## TG 53:3

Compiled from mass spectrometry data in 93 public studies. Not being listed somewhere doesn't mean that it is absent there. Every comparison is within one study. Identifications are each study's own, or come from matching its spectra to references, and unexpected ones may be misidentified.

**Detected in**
* blood plasma (Homo sapiens)	18 studies
* blood serum (Homo sapiens)	8 studies
* liver (Mus musculus)	8 studies
* feces (Homo sapiens)	4 studies
* blood plasma (Mus musculus)	4 studies
* blood plasma (Rattus norvegicus)	4 studies
* subcutaneous adipose tissue (Homo sapiens)	3 studies
* cecal contents (Mus musculus)	3 studies
* sciatic nerve (Mus musculus)	3 studies
* visceral adipose tissue (Homo sapiens)	2 studies
* Huh-7 Lok cells (Homo sapiens)	2 studies
* liver (Homo sapiens)	2 studies
* heart (Mus musculus)	2 studies
* skeletal muscle (Mus musculus)	2 studies
* lung airways (Mus musculus)	2 studies
* liver (Rattus norvegicus)	2 studies
* feces (microbial community with Homo sapiens)	2 studies
* eggs (Aedes albopictus)	1 study
* bulb (Allium sativum)	1 study
* blood plasma (Bos taurus)	1 study
* follicular fluid (Bos taurus)	1 study
* duodenum (Canis lupus familiaris)	1 study
* ileum (Canis lupus familiaris)	1 study
* head (Drosophila melanogaster)	1 study
* MDA-MB-468 cells (Homo sapiens)	1 study
* adipocytes (Homo sapiens)	1 study
* urine (Homo sapiens)	1 study
* dried blood spots (Homo sapiens)	1 study
* Huh7 cells (Homo sapiens)	1 study
* GSC 8-11 cells (Homo sapiens)	1 study
* pancreatic cyst fluid (Homo sapiens)	1 study
* skeletal muscle (Homo sapiens)	1 study
* muscle (Homo sapiens)	1 study
* K562 cells (Homo sapiens)	1 study
* tongue (Homo sapiens)	1 study
* CD4+ T cells (Homo sapiens)	1 study
* breast milk (Homo sapiens)	1 study
* prostate (Homo sapiens)	1 study
* HCT116 cells (Homo sapiens)	1 study
* thyroid (Homo sapiens)	1 study
* aortic valve (Homo sapiens)	1 study
* Hep3B cells (Homo sapiens)	1 study
* juvenile whole animal (Metacarcinus magister)	1 study
* distal small intestine (Mus musculus)	1 study
* dorsal root ganglion (Mus musculus)	1 study
* macrophages (Mus musculus)	1 study
* epididymal adipose tissue (Mus musculus)	1 study
* cerebral cortex (Mus musculus)	1 study
* cecum (Mus musculus)	1 study
* cecum (Mus musculus with Bacteroides thetaiotaomicron)	1 study
* kidney (Mus musculus)	1 study
* blood serum (Mus musculus)	1 study
* blood serum (Mus musculus with Toxoplasma gondii)	1 study
* inguinal adipose tissue (Mus musculus)	1 study
* perigonadal adipose tissue (Mus musculus)	1 study
* MC38 tumor (Mus musculus)	1 study
* visceral adipose tissue (Mus musculus)	1 study
* feces (Mus musculus)	1 study
* CD4+ T cells (Mus musculus)	1 study
* portal vein plasma (Mus musculus)	1 study
* supraspinatus muscle (Rattus norvegicus)	1 study
* distal colon (Rattus norvegicus)	1 study
* colon (Rattus norvegicus)	1 study
* intestinal neoplasm (Rattus norvegicus)	1 study
* blood serum (Rattus norvegicus)	1 study
* gastrocnemius muscle (Rattus norvegicus)	1 study
* heart (Rattus norvegicus)	1 study
* kidney (Rattus norvegicus)	1 study
* lung (Rattus norvegicus)	1 study
* fruit (Solanum lycopersicum)	1 study

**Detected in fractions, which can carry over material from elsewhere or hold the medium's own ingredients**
* culture medium (Homo sapiens)	1 study
* blood plasma, HDL (Homo sapiens)	1 study

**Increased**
* db/db diabetic vs db/m control, in blood plasma of mice: 2× (n=5)
* diet reversal to 10% fat vs continued high-fat diet, at 24 weeks, in blood plasma of male C57BL/6 mice: 1.7× (n=8)
* diet reversal to 10% fat vs continued high-fat diet, both with streptozotocin, at 24 weeks, in blood plasma of male C57BL/6 mice: 2.6× (n=9)
* after meal vs before meal, high-fat diet, in blood plasma of rats fed a high-fat diet: 1.8× (n=10)
* high-fat diet vs low-fat control diet, after meal, in blood plasma of rats fed a high-fat diet vs blood plasma of rats fed a low-fat control diet: 1.8× (n=10)
* high-fat diet vs control diet, at 16 weeks, in dorsal root ganglia of male C57BL/6 mice: 4.9× (n=10)
* high-fat diet vs control diet, at 24 weeks, in dorsal root ganglia of male C57BL/6 mice: 3.2× (n=10)
* diabetes vs non-diabetic controls, in dried blood spots from older men: 2.4× (n=5)
* vegan diet vs omnivore diet, in stool of healthy adult volunteers: 2× (n=8)
* outer layer of 3D spheroid vs 2D monolayer, in human HCT 116 colon carcinoma cells: 3.9× (n=4)
* oleic acid (24 h) vs basal medium, in wild-type PNPLA3 cells, in human Hep3B cells expressing wild-type PNPLA3: 2.2× (n=12)
* oleic acid (24 h) vs basal medium, in PNPLA3(I148M) cells, in human Hep3B cells expressing PNPLA3(I148M): 2.6× (n=12)
* 1000 nM methotrexate (24 h) vs vehicle, in human K562 cells: 2.3× (n=10)
* PFOA vs vehicle, in liver of female humanized PPARa mice: 2.2× (n=6)
* PFOA vs vehicle, in liver of male humanized PPARa mice: 3.7× (n=5)
* maternal high-fat diet vs maternal control diet, offspring on control diet, in liver of adult male C57BL/6 mice: 4.8× (n=5)
* high-fat diet for mother and offspring vs control diet for both, in liver of adult male C57BL/6 mice: 16× (n=4)
* high-fat diet for mother and offspring vs control diet for both, in macrophage Hif1a knockout, in liver of adult male C57BL/6 mice: 6.8× (n=5)

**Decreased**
* resistant starch diet vs control starch diet, in blood plasma of rats: 1.6× (n=7)
* high-fat diet vs control diet, at 16 weeks, in blood plasma of male C57BL/6 mice: 2.9× (n=10)
* high-fat diet vs control diet, at 24 weeks, in blood plasma of male C57BL/6 mice: 1.9× (n=8)
* vegan diet vs omnivore diet, day 5, in blood plasma of healthy adult volunteers: 1.9× (n=9)
* high-fat diet (placebo water) vs chow diet, in cecal contents of C57BL/6J mice: 4.1× (n=3)
* diet reversal to 10% fat vs continued high-fat diet, at 24 weeks, in dorsal root ganglia of male C57BL/6 mice: 2.9× (n=10)
* diet reversal to 10% fat vs continued high-fat diet, both with streptozotocin, at 24 weeks, in dorsal root ganglia of male C57BL/6 mice: 1.9× (n=10)
* 8 weeks of endurance training vs sedentary control, in heart of adult male F344 rats: 1.6× (n=5)
* macrophage Hif1a knockout vs wild type, maternal high-fat diet and control diet for offspring, in liver of adult male C57BL/6 mice: 4.8× (n=5)
* house dust mite sensitization vs saline, filtered air, in microdissected lung airways of adult male BALB/c mice: 1.8× (n=8)